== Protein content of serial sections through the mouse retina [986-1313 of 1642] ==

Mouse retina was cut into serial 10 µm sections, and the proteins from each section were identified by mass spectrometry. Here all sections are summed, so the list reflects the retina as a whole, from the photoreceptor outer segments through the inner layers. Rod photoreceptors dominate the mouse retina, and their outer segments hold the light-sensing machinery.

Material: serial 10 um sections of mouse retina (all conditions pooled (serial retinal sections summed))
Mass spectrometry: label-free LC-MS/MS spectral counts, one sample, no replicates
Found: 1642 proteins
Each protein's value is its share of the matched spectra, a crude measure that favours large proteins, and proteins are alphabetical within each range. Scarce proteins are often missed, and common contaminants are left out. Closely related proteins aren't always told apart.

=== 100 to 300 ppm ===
Abcb7
Abce1
Abhd14b
Abhd16a
Acaa2
Acbd3
Acot7
Acy1
Adnp
Adprh
Adprs
Adrm1
Ahi1
Aldh1l1
Aldh3a2
Aldh5a1
Alkbh5
Amer2
Ano2
Arfgef2
Atad2b
Atg7
Atp2c1
Atp5me
Baz1b
Bcl2l13
Bclaf1
Brsk2
Bzw1
Camk1d
Capn2
Cbx8
Ccdc124
Ccdc47
Ccdc9
Cd44
Cd47
Cdkn2aip
Cep120
Cep135
Cep250
Chordc1
Clic1
Cmas
Cnp
Cntn1
Coro2b
Cpsf7
Crmp1
Crnkl1
Cryaa
Crybb2
Crygb
Cryz
Csde1
Csrp1
Ctsb
Cttn
Cul4a
Dbt
Dcakd
Ddt
Ddx39a
Dhrs13
Dis3
Dkc1
Dlg1
Dnajb1
Dnajc8
Dnajc9
Dnmt1
Dpf3
Ebp
Echdc1
Echs1
Eci1
Edc4
Eef1b
Eif2a
Eif3f
Eif3h
Eif4g1
Eif4h
Eif5b
Enah
Epb41l5
Ermn
Esrrb
Fbl
Fhl1
Fkbp5
Fmr1
Frg1
Fubp1
Fundc2
G3bp1
Galnt7
Gart
Gatd3
Gfm1
Gfus
Ggct
Glrx3
Glyr1
Gnl1
Gphn
Gsta4
Gtf2b
Gtf2f1
Gtpbp4
Guca1b
H1f10
H2bu2
Herc3
Hgs
Hint1
Hnrnpa0
Hnrnpll
Hook3
Hsd17b10
Hsd17b12
Hspa14
Ik
Ivd
Jam3
Kcnj13
Khdrbs1
Klc4
Kmt5c
Lars2
Lpcat1
Lrit2
Lsm14a
Lypla1
Macroh2a2
Man2a2
Map1s
Map2k1
Map6
Mapda
Mapk3
Mat2a
Mef2d
Mfap1a
Mfn2
Micu3
Mlf2
Mocs3
Mogs
Mpc2
Mtatp6
Mthfd1
Mtx1
Mylk
Myo18a
Nae1
Nans
Naxd
Nbea
Ncbp1
Ncbp3
Nceh1
Ncoa5
Ndufa13
Ndufa4
Ndufb5
Ndufb7
Ndufs8
Nfasc
Nfs1
Nipsnap2
Nme3
Nolc1
Nrcam
Nrdc
Nt5c3a
Ntm
Nudcd1
Numa1
Nup205
Nup93
Nxf1
Nxnl1
Ogt
Oscp1
Osgep
Otud7b
Pacs1
Paqr4
Pbrm1
Pcbp3
Pcif1
Pcnp
Pcyt2
Pdap1
Pdcl
Pde8b
Pdlim5
Pdxk
Pdxp
Pdzph1
Pepd
Pfkm
Pgrmc2
Phf8
Pip5k1c
Plcd3
Plcxd2
Plec
Plpp2
Plpp3
Ppef2
Ppp2r2a
Ppp4r3a
Ppp6r3
Prpf31
Psmd4
Ptpmt1
Ptpn11
Pycr3
Rab5a
Rad23a
Rbm15
Rcc1
Rcc2
Rer1
Rnmt
Rnps1
Rorb
Rpl21
Rpl34
Rprd1b
Rps5
Rps6ka5
Rptor
Rsl1d1
RtcA
Sacm1l
Scaf11
Scrn1
Sdhc
Septin4
Sfxn5
Sgtb
Shmt2
Slc25a10
Slc7a8
Slk
Slmap
Sltm
Smarca4
Smarce1
Smchd1
Smpd2
Sms
Snrnp27
Snrpa
Snw1
Snx12
Sptb
Srp68
Srpk2
Ssrp1
Stard10
Stk39
Strap
Strn3
Sugt1
Supt16h
Supt6h
Surf6
Sv2a
Syne1
Syne2
Syngr1
Synpr
Tbc1d24
Tbl2
Tcof1
Tecpr1
Tecr
Tf
Tfrc
Thumpd1
Thyn1
Tm9sf3
Tmem33
Tmem35a
Tmem67
Tomm40
Tra2a
Trap1
Trappc11
Trappc12
Trappc8
Trim2
Trim25
Tsg101
Ttll12
Tusc3
Txndc5
Uba3
Uba5
Uba6
Ube3a
Ube4a
Ubxn7
Uckl1
Upf2
Upf3b
Usp39
Vcl
Vcpip1
Wasf3
Wdr35
Wdr37
Wdr5
Wfs1
Xpo7
Xrcc5
Xrn2
Zc3h11a
Zc3h15
Zc3h4
Zdhhc2
Znf22
Znf638
Znf787